== BCAM0280 (Phospholipid-binding protein) in Burkholderia cenocepacia ==

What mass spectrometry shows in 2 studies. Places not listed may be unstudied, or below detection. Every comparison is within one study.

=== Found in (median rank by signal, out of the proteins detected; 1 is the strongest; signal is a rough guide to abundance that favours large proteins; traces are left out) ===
* cultured cells — rank 610 of 2200 (2 studies, 300 to 910)

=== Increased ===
* pglL deletion vs wild type — Burkholderia cenocepacia K56-2 whole cells grown in LB — 1.7× (n=5)
* OGC deletion vs wild type — Burkholderia cenocepacia K56-2 whole cells grown in LB — 1.8× (n=5)
* pglL and OGC double deletion vs wild type — Burkholderia cenocepacia K56-2 whole cells grown in LB — 1.9× (n=5)